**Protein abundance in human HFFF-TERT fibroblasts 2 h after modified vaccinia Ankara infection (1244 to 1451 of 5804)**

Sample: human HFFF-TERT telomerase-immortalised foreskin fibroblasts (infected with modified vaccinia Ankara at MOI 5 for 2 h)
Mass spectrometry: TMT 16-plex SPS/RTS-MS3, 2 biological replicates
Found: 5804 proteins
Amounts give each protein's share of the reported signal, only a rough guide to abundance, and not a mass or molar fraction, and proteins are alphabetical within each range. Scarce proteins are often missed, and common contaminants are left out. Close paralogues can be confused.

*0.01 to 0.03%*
ACADM
ADGRE5
ADRM1
AHSA1
AK1
AMPD2
AP3M1
AP3S1
APRT
ARF4
ATP6V0D1
ATP6V1E1
BCAT1
BCL2L2
BOLA2
BRD4
BRIX1
CAB39
CAPG
CBX3
CBX5
CCDC47
CCDC93
CD47
CENPF
CHERP
CHMP2A
CHMP4B
CIP2A
CIRBP
CLASP1
COPG2
COPS3
CPNE1
CRKL
CSNK2A1
CSTF3
CUL5
CYFIP2
DAP3
DARS2
DBNL
DDX24
DDX27
DDX42
DHX29
DKC1
DNAJA1
DNAJC3
DNAJC7
DOCK1
DOCK5
DPP9
EBNA1BP2
ECE1
EFL1
EIF4E
EIF4G3
ERC1
EXOC7
FABP3
FAM114A2
FARP1
FAT1
FGF2
FKBP15
GAK
GCC2
GEMIN5
GFM1
GNB1
GNB4
GNPDA1
GOLGA2
GOPC
GSR
GSTM1
H1-0
H1-10
HADH
HBS1L
HDGFL2
HMGCS1
HMOX2
HSPA13
IDH3A
IPO9
ITGA1
KANK2
KIF23
KPNA4
LPP
LRRC47
LRRFIP2
LSS
LTN1
MAGED2
MAP7D1
MESD
MGLL
MIA3
MIF
MON2
MRPL44
MTA2
MTDH
MTR
MVA019 from Vaccinia virus
MVA055 from Vaccinia virus
MVA109L from Vaccinia virus
MVA138 from Vaccinia virus
MYL6B
MYO18A
NCAPG
NHLRC2
NOC3L
NOLC1
NPLOC4
NRP1
NUCB1
NUP107
NXF1
OGT
OPTN
PBDC1
PDAP1
PDCD5
PDHA1
PDS5A
PEA15
PEPD
PFDN1
PFDN2
PIPSL
PLOD3
PLXNA1
PNPT1
POFUT1
POR
PPP3R1
PSMB3
PSMB6
PSMD5
PTPN23
PXN
PYGL
RAB21
RAB2B
RAB34
RAB3B
RALB
RANBP3
RB1
RBM17
RBM3
RIPOR1
ROCK1
RPS21
RTN4
SACM1L
SART3
SCARB2
SDF4
SEC13
SEC24A
SEPTIN10
SERPINE2
SF3A2
SH3BGRL
SH3GLB1
SLIT2
SMARCA4
SMARCA5
SNRPB
SNRPC
SNTB2
SNX3
SNX9
SPTLC1
SRP9
SRPRB
SRRM2
SSBP1
SUCLG1
SUPT6H
TBCD
TBCE
TGM2
THY1
TIAL1
TM9SF3
TPX2
TRA2B
TRIP12
TSNAX
TUBA4A
U2SURP
UBE2O
USP24
VPS29
VPS39
VTA1
WASHC2A
WDR3
YBX1
YKT6
YTHDF3
ZW10